# Chlorocebus sabaeus Ubiquitination factor E4B (UBE4B) [A0A0D9S8P1]

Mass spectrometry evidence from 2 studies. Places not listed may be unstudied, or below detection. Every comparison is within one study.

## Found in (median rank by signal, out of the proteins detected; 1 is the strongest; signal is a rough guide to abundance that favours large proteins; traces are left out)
- Vero E6 cells (Chlorocebus sabaeus with Severe acute respiratory syndrome coronavirus 2)	no. 2500 of 6100 (1 study)
- Vero E6 cells	no. 2700 of 6100 (1 study)
- COS-7 cells	no. 4000 of 7900 (1 study)